Saccharomyces cerevisiae IPL1 (Aurora kinase)

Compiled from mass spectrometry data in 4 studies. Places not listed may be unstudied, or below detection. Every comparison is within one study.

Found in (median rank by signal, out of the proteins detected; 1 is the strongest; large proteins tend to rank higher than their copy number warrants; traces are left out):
cultured cells — rank 2600 of 3900 (1 study)

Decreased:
desiccated and rehydrated soluble fraction vs total lysate — clarified lysate of Saccharomyces cerevisiae BY4742 cells from log-phase culture — quantified only in total lysate (n=3)

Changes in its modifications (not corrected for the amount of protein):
S38 phosphorylation (P38991): nitrogen starvation vs exponential growth, wild type — Saccharomyces cerevisiae wild-type cells grown in synthetic dextrose complete medium — 1.9× lower (n=6)
S5 phosphorylation (P38991): starvation vs exponential growth — Saccharomyces cerevisiae BY4741 cells — 9.4× lower (n=2)